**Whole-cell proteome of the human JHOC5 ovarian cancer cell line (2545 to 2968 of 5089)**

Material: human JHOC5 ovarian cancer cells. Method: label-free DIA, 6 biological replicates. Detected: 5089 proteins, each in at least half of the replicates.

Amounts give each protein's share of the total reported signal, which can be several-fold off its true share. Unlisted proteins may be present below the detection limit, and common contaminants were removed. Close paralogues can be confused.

MDC1 [Q14676] — 51 ppm
PRC1 [O43663] — 51 ppm
ELOVL7 [A1L3X0] — 51 ppm
ASMTL [O95671] — 50 ppm
SAP30BP [Q9UHR5] — 50 ppm
UBE4B [O95155] — 50 ppm
DHPS [P49366] — 50 ppm
BTF3L4 [Q96K17] — 50 ppm
PAPOLA [P51003] — 50 ppm
DNAJB4 [Q9UDY4] — 50 ppm
PPFIA1 [Q13136] — 50 ppm
DDX20 [Q9UHI6] — 50 ppm
DNTTIP2 [Q5QJE6] — 50 ppm
TUBGCP2 [Q9BSJ2] — 50 ppm
CDK6 [Q00534] — 50 ppm
GGPS1 [O95749] — 50 ppm
PAPSS2 [O95340] — 50 ppm
POLR2J [P52435] — 50 ppm
DLGAP5 [Q15398] — 50 ppm
ZCCHC8 [Q6NZY4] — 50 ppm
PTPRJ [Q12913] — 50 ppm
OTULIN [Q96BN8] — 50 ppm
NOL7 [Q9UMY1] — 50 ppm
FECH [P22830] — 49 ppm
PIGU [Q9H490] — 49 ppm
SHMT1 [P34896] — 49 ppm
NDC1 [Q9BTX1] — 49 ppm
MT-ND5 [P03915] — 49 ppm
RHOT2 [Q8IXI1] — 49 ppm
MIEF1 [L0R8F8] — 49 ppm
NOP14 [P78316] — 49 ppm
OGFR [Q9NZT2] — 49 ppm
GUSB [P08236] — 49 ppm
STRBP [Q96SI9] — 49 ppm
HDDC2 [Q7Z4H3] — 49 ppm
ABRAXAS2 [Q15018] — 49 ppm
TNPO3 [Q9Y5L0] — 49 ppm
UBE2O [Q9C0C9] — 49 ppm
FMR1 [Q06787] — 49 ppm
CAPZA2 [P47755] — 49 ppm
HSD17B7 [P56937] — 49 ppm
FNBP1L [Q5T0N5] — 49 ppm
CDK4 [P11802] — 49 ppm
NAPG [Q99747] — 49 ppm
GATM [P50440] — 49 ppm, seen in 4 of 6
Q6ZSR9, Uncharacterized protein FLJ45252 — 49 ppm
CEMIP [Q8WUJ3] — 49 ppm
NDUFAB1 [O14561] — 49 ppm
PDCD11 [Q14690] — 49 ppm
SLC20A1 [Q8WUM9] — 49 ppm, seen in 5 of 6
VPS4B [O75351] — 49 ppm
PTGES2 [Q9H7Z7] — 49 ppm
NXF1 [Q9UBU9] — 49 ppm
ORMDL3 [Q8N138] — 48 ppm
STK3 [Q13188] — 48 ppm
UBE2G2 [P60604] — 48 ppm
PKN1 [Q16512] — 48 ppm
GTF3C4 [Q9UKN8] — 48 ppm
DCLK2 [Q8N568] — 48 ppm
OGFOD1 [Q8N543] — 48 ppm
GTF3C5 [Q9Y5Q8] — 48 ppm
SDF4 [Q9BRK5] — 48 ppm
EIF4EBP1 [Q13541] — 48 ppm
SPR [P35270] — 48 ppm
GLTP [Q9NZD2] — 48 ppm
UBL4A [P11441] — 48 ppm
COPS5 [Q92905] — 48 ppm
EMC8 [O43402] — 48 ppm
TAP2 [Q03519] — 48 ppm
MYLK [Q15746] — 48 ppm, seen in 3 of 6
ERGIC3 [Q9Y282] — 48 ppm
POFUT1 [Q9H488] — 48 ppm
RTN3 [O95197] — 48 ppm
C12orf57 [Q99622] — 48 ppm
CNTNAP1 [P78357] — 48 ppm
OSBPL3 [Q9H4L5] — 48 ppm
CDH2 [P19022] — 48 ppm
SPARC [P09486] — 48 ppm, seen in 4 of 6
CGAS [Q8N884] — 48 ppm
VKORC1L1 [Q8N0U8] — 48 ppm
PWP2 [Q15269] — 48 ppm
COX6B1 [P14854] — 48 ppm
APOBEC3C [Q9NRW3] — 48 ppm
ERGIC1 [Q969X5] — 48 ppm
GOLGA7 [Q7Z5G4] — 48 ppm
CORO7 [P57737] — 48 ppm
DDRGK1 [Q96HY6] — 48 ppm
TRAPPC8 [Q9Y2L5] — 48 ppm
TMX4 [Q9H1E5] — 47 ppm
SFXN3 [Q9BWM7] — 47 ppm
PARP14 [Q460N5] — 47 ppm
INPPL1 [O15357] — 47 ppm
EFL1 [Q7Z2Z2] — 47 ppm
GATB [O75879] — 47 ppm
PRPF4 [O43172] — 47 ppm
SUMO1 [P63165] — 47 ppm
ILKAP [Q9H0C8] — 47 ppm
WDR44 [Q5JSH3] — 47 ppm
CDC27 [P30260] — 47 ppm
PTGFRN [Q9P2B2] — 47 ppm
MTOR [P42345] — 47 ppm
MPI [P34949] — 47 ppm
FRG1 [Q14331] — 47 ppm
WDR6 [Q9NNW5] — 47 ppm
PAM16 [Q9Y3D7] — 47 ppm
RIPK2 [O43353] — 47 ppm
RPS15 [P62841] — 47 ppm
MRPL48 [Q96GC5] — 47 ppm
UBE3C [Q15386] — 47 ppm
GBA1 [P04062] — 47 ppm
ZMIZ2 [Q8NF64] — 47 ppm
NUP43 [Q8NFH3] — 47 ppm
SERPINB7 [O75635] — 47 ppm
MRM3 [Q9HC36] — 47 ppm
SRGAP2 [O75044] — 47 ppm
SVIL [O95425] — 47 ppm
MRE11 [P49959] — 47 ppm
PPP1R13L [Q8WUF5] — 47 ppm
RBM17 [Q96I25] — 47 ppm
FUNDC2 [Q9BWH2] — 47 ppm
TMEM230 [Q96A57] — 47 ppm
ZC3H7B [Q9UGR2] — 47 ppm
NMRAL1 [Q9HBL8] — 47 ppm
NRBP1 [Q9UHY1] — 47 ppm
ATP6AP2 [O75787] — 47 ppm
MLF2 [Q15773] — 46 ppm
MAN2B1 [O00754] — 46 ppm
FAM107B [Q9H098] — 46 ppm
DNAJB6 [O75190] — 46 ppm
RNF181 [Q9P0P0] — 46 ppm
OSBPL10 [Q9BXB5] — 46 ppm
MBD3 [O95983] — 46 ppm
MRPL39 [Q9NYK5] — 46 ppm
MRPL4 [Q9BYD3] — 46 ppm
COX6C [P09669] — 46 ppm
GIGYF2 [Q6Y7W6] — 46 ppm
ZNF622 [Q969S3] — 46 ppm
ZW10 [O43264] — 46 ppm
ABHD11 [Q8NFV4] — 46 ppm, seen in 5 of 6
EXOC7 [Q9UPT5] — 46 ppm
SCAMP4 [Q969E2] — 46 ppm
ZC3H14 [Q6PJT7] — 46 ppm
ISYNA1 [Q9NPH2] — 46 ppm
TRUB1 [Q8WWH5] — 46 ppm
TBC1D13 [Q9NVG8] — 46 ppm
MRPS15 [P82914] — 46 ppm
DNAJC10 [Q8IXB1] — 46 ppm
ZNF598 [Q86UK7] — 46 ppm
MRPL20 [Q9BYC9] — 46 ppm
PRPS2 [P11908] — 46 ppm
ATG16L1 [Q676U5] — 46 ppm
STX3 [Q13277] — 46 ppm
NIF3L1 [Q9GZT8] — 46 ppm
NUDT9 [Q9BW91] — 46 ppm
CCNK [O75909] — 46 ppm
ATPAF1 [Q5TC12] — 46 ppm
AP1S1 [P61966] — 46 ppm
SEC24A [O95486] — 46 ppm
TIMM9 [Q9Y5J7] — 46 ppm
CLPTM1L [Q96KA5] — 46 ppm
LIG3 [P49916] — 46 ppm
MRI1 [Q9BV20] — 46 ppm
EXOSC6 [Q5RKV6] — 46 ppm
ARRB1 [P49407] — 46 ppm
PLGRKT [Q9HBL7] — 46 ppm
TFB1M [Q8WVM0] — 46 ppm
ASH2L [Q9UBL3] — 45 ppm
ANAPC7 [Q9UJX3] — 45 ppm
MRPS34 [P82930] — 45 ppm
PKLR [P30613] — 45 ppm
MTX1 [Q13505] — 45 ppm
SON [P18583] — 45 ppm
UNC13D [Q70J99] — 45 ppm
KDM1A [O60341] — 45 ppm
CCDC50 [Q8IVM0] — 45 ppm
DHX29 [Q7Z478] — 45 ppm
RAB12 [Q6IQ22] — 45 ppm
ALDH4A1 [P30038] — 45 ppm
PRKRA [O75569] — 45 ppm
SNTB2 [Q13425] — 45 ppm
DMAC1 [Q96GE9] — 45 ppm
PHC2 [Q8IXK0] — 45 ppm
SDCBP [O00560] — 45 ppm
AK3 [Q9UIJ7] — 45 ppm
CMSS1 [Q9BQ75] — 45 ppm
YJU2 [Q9BW85] — 45 ppm
BCL10 [O95999] — 45 ppm
ZNHIT2 [Q9UHR6] — 45 ppm
MLH1 [P40692] — 45 ppm
ASL [P04424] — 45 ppm
EXOSC10 [Q01780] — 45 ppm
GLMN [Q92990] — 45 ppm
PIP4K2A [P48426] — 45 ppm
JAGN1 [Q8N5M9] — 45 ppm
MBLAC2 [Q68D91] — 45 ppm
PCM1 [Q15154] — 45 ppm
PEX19 [P40855] — 44 ppm
ASPH [Q12797] — 44 ppm
RAB1A [P62820] — 44 ppm
SUPV3L1 [Q8IYB8] — 44 ppm
EIF4G3 [O43432] — 44 ppm
PRCP [P42785] — 44 ppm
POLR1A [O95602] — 44 ppm
SARS2 [Q9NP81] — 44 ppm
ATXN7L3B [Q96GX2] — 44 ppm
TRIP10 [Q15642] — 44 ppm
XIAP [P98170] — 44 ppm
ZPR1 [O75312] — 44 ppm
THOC6 [Q86W42] — 44 ppm
DHRS7 [Q9Y394] — 44 ppm
RANBP9 [Q96S59] — 44 ppm
CDK7 [P50613] — 44 ppm
SLC16A3 [O15427] — 44 ppm
AP3S1 [Q92572] — 44 ppm
PRKCA [P17252] — 44 ppm
ITGA5 [P08648] — 44 ppm
MRPS25 [P82663] — 44 ppm
IST1 [P53990] — 44 ppm
MAP7 [Q14244] — 44 ppm
BUD31 [P41223] — 44 ppm
WIPF2 [Q8TF74] — 44 ppm
TRIOBP [Q9H2D6] — 44 ppm
EXOC8 [Q8IYI6] — 44 ppm
RABGGTB [P53611] — 44 ppm
NAA16/NAA15 [Q6N069] — 44 ppm
METAP2 [P50579] — 43 ppm
EXOSC3 [Q9NQT5] — 43 ppm
PHLDB2 [Q86SQ0] — 43 ppm
NDUFA8 [P51970] — 43 ppm
INTS9 [Q9NV88] — 43 ppm
PARN [O95453] — 43 ppm
NF2 [P35240] — 43 ppm
FTO [Q9C0B1] — 43 ppm
RBM7 [Q9Y580] — 43 ppm
BCL2L13 [Q9BXK5] — 43 ppm
ASNS [P08243] — 43 ppm
DCPS [Q96C86] — 43 ppm
ARHGAP17 [Q68EM7] — 43 ppm
ZNF638 [Q14966] — 43 ppm
TMEM30A [Q9NV96] — 43 ppm
DOHH [Q9BU89] — 43 ppm
STT3B [Q8TCJ2] — 43 ppm
PM20D2 [Q8IYS1] — 43 ppm
KIF13B [Q9NQT8] — 43 ppm
EXOSC4 [Q9NPD3] — 43 ppm
SLC25A20 [O43772] — 43 ppm
KIFBP [Q96EK5] — 43 ppm
ZC3H15 [Q8WU90] — 43 ppm
GULP1 [Q9UBP9] — 43 ppm
KYAT3 [Q6YP21] — 43 ppm
ASRGL1 [Q7L266] — 43 ppm
IMP3 [Q9NV31] — 43 ppm
SMYD5 [Q6GMV2] — 43 ppm
PRRC2A [P48634] — 43 ppm
CHMP4C [Q96CF2] — 43 ppm
RCN2 [Q14257] — 43 ppm
HINT2 [Q9BX68] — 43 ppm
SH3GLB2 [Q9NR46] — 43 ppm
PREPL [Q4J6C6] — 43 ppm
PLRG1 [O43660] — 43 ppm
TMUB1 [Q9BVT8] — 43 ppm
ABCB10 [Q9NRK6] — 43 ppm
STK39 [Q9UEW8] — 43 ppm
SMARCC2 [Q8TAQ2] — 43 ppm
LRWD1 [Q9UFC0] — 42 ppm
ITGB3 [P05106] — 42 ppm
ATL2 [Q8NHH9] — 42 ppm
MRPS30 [Q9NP92] — 42 ppm
DIAPH2 [O60879] — 42 ppm
BCAR1 [P56945] — 42 ppm
SMARCA1 [P28370] — 42 ppm
GUK1 [Q16774] — 42 ppm
RIGI [O95786] — 42 ppm
ARMC10 [Q8N2F6] — 42 ppm
TRIP11 [Q15643] — 42 ppm
TRMT1 [Q9NXH9] — 42 ppm
TPX2 [Q9ULW0] — 42 ppm
BIRC2 [Q13490] — 42 ppm
EIF2B2 [P49770] — 42 ppm
DFFA [O00273] — 42 ppm
CERS2 [Q96G23] — 42 ppm
C3 [P01024] — 42 ppm
DIDO1 [Q9BTC0] — 42 ppm
NPM3 [O75607] — 42 ppm
NUP62 [P37198] — 42 ppm
CAV2 [P51636] — 42 ppm
IRF2BPL [Q9H1B7] — 42 ppm
LRRC8A [Q8IWT6] — 42 ppm
ABHD12 [Q8N2K0] — 42 ppm
SEC14L2 [O76054] — 42 ppm
GDAP1 [Q8TB36] — 42 ppm
NID2 [Q14112] — 42 ppm
PPP3CB/PPP3CA [P16298] — 42 ppm
SPG21 [Q9NZD8] — 42 ppm
TCF12 [Q99081] — 42 ppm
DCTN4 [Q9UJW0] — 42 ppm
TSEN34 [Q9BSV6] — 42 ppm
ELP1 [O95163] — 42 ppm
EIPR1 [Q53HC9] — 42 ppm
GCDH [Q92947] — 42 ppm
RPF1 [Q9H9Y2] — 42 ppm
ZC3H4 [Q9UPT8] — 42 ppm
RABEPK [Q7Z6M1] — 41 ppm
GTF2F2 [P13984] — 41 ppm
RMDN3 [Q96TC7] — 41 ppm
QNG1 [Q5T6V5] — 41 ppm
KRBA1 [A5PL33] — 41 ppm
MOB1B/MOB1A [Q7L9L4] — 41 ppm
CARNMT1 [Q8N4J0] — 41 ppm, seen in 5 of 6
SLAIN2 [Q9P270] — 41 ppm
FAM98C [Q17RN3] — 41 ppm
ARMC9 [Q7Z3E5] — 41 ppm
ZFP36L1 [Q07352] — 41 ppm
TMA16 [Q96EY4] — 41 ppm
CAB39 [Q9Y376] — 41 ppm
TMEM11 [P17152] — 41 ppm
CEP170 [Q5SW79] — 41 ppm
TRIP12 [Q14669] — 41 ppm
NEXN [Q0ZGT2] — 41 ppm
CD109 [Q6YHK3] — 41 ppm
TEX10 [Q9NXF1] — 41 ppm
SCFD1 [Q8WVM8] — 41 ppm
GLRX5 [Q86SX6] — 41 ppm
IDH2 [P48735] — 41 ppm
OSBPL11 [Q9BXB4] — 41 ppm
DDX55 [Q8NHQ9] — 41 ppm
FRYL [O94915] — 41 ppm
RBM27 [Q9P2N5] — 41 ppm
LARS2 [Q15031] — 41 ppm
MPG [P29372] — 41 ppm
ACO1 [P21399] — 41 ppm
DR1 [Q01658] — 41 ppm
ARSL [P51690] — 41 ppm
ICMT [O60725] — 41 ppm
AARS2 [Q5JTZ9] — 40 ppm
PAWR [Q96IZ0] — 40 ppm
RBM26 [Q5T8P6] — 40 ppm
GPC4 [O75487] — 40 ppm
HECTD1 [Q9ULT8] — 40 ppm
USE1 [Q9NZ43] — 40 ppm
ELP2 [Q6IA86] — 40 ppm
LNPK [Q9C0E8] — 40 ppm
LARP4 [Q71RC2] — 40 ppm
MTFP1 [Q9UDX5] — 40 ppm
ADA [P00813] — 40 ppm
MSTO1 [Q9BUK6] — 40 ppm
RBM28 [Q9NW13] — 40 ppm
PPM1B [O75688] — 40 ppm
NFS1 [Q9Y697] — 40 ppm
TM9SF1 [O15321] — 40 ppm
WDR5 [P61964] — 40 ppm
BRK1 [Q8WUW1] — 40 ppm
NADK2 [Q4G0N4] — 40 ppm
MPZL1 [O95297] — 40 ppm
GPN1 [Q9HCN4] — 40 ppm
CDC16 [Q13042] — 40 ppm
SLC12A4 [Q9UP95] — 40 ppm
YIPF3 [Q9GZM5] — 40 ppm
DDX50 [Q9BQ39] — 40 ppm
LRPAP1 [P30533] — 40 ppm
KTI12 [Q96EK9] — 40 ppm
PMVK [Q15126] — 40 ppm
AP1M1 [Q9BXS5] — 40 ppm
THUMPD1 [Q9NXG2] — 40 ppm
ERC1 [Q8IUD2] — 40 ppm
SDF2L1 [Q9HCN8] — 40 ppm
DDX41 [Q9UJV9] — 40 ppm
MRPL40 [Q9NQ50] — 40 ppm
SYNE2 [Q8WXH0] — 40 ppm
TIMP1 [P01033] — 40 ppm, seen in 5 of 6
ATP5PF [P18859] — 40 ppm
TRIP4 [Q15650] — 40 ppm
IRAK2 [O43187] — 40 ppm
SSU72 [Q9NP77] — 40 ppm
ITPR3 [Q14573] — 40 ppm
FANCI [Q9NVI1] — 40 ppm
SWAP70 [Q9UH65] — 40 ppm
GOLT1B [Q9Y3E0] — 40 ppm
DHRS1 [Q96LJ7] — 39 ppm
ABCC4 [O15439] — 39 ppm
MMUT [P22033] — 39 ppm
KDSR [Q06136] — 39 ppm
CPT2 [P23786] — 39 ppm
AHCTF1 [Q8WYP5] — 39 ppm
EXOC4 [Q96A65] — 39 ppm
RB1 [P06400] — 39 ppm
UBE2C [O00762] — 39 ppm
SHTN1 [A0MZ66] — 39 ppm
FADS1 [O60427] — 39 ppm
GAN [Q9H2C0] — 39 ppm
GLG1 [Q92896] — 39 ppm
HACL1 [Q9UJ83] — 39 ppm
CC2D1A [Q6P1N0] — 39 ppm
NCAPD2 [Q15021] — 39 ppm
CPSF4 [O95639] — 39 ppm
FMNL2 [Q96PY5] — 39 ppm
UTP6 [Q9NYH9] — 39 ppm
WDR82 [Q6UXN9] — 39 ppm
RBM22 [Q9NW64] — 39 ppm
CTBP1 [Q13363] — 39 ppm
RAB35 [Q15286] — 39 ppm
AFG2A [Q8NB90] — 39 ppm
PSMB10 [P40306] — 39 ppm
INTS13 [Q9NVM9] — 39 ppm
HSPA14 [Q0VDF9] — 39 ppm
CLDN1 [O95832] — 39 ppm
SUGP2 [Q8IX01] — 39 ppm
SLTM [Q9NWH9] — 39 ppm
TBC1D5 [Q92609] — 39 ppm
ENY2 [Q9NPA8] — 39 ppm
LRRFIP1 [Q32MZ4] — 39 ppm
HAX1 [O00165] — 39 ppm
NDC80 [O14777] — 39 ppm
RTKN [Q9BST9] — 39 ppm
RBKS [Q9H477] — 38 ppm
ABLIM1 [O14639] — 38 ppm
RHOG [P84095] — 38 ppm
GFER [P55789] — 38 ppm
TAB1 [Q15750] — 38 ppm
GNPNAT1 [Q96EK6] — 38 ppm
CXorf38 [Q8TB03] — 38 ppm
PSAP [P07602] — 38 ppm
MRM1 [Q6IN84] — 38 ppm
IBA57 [Q5T440] — 38 ppm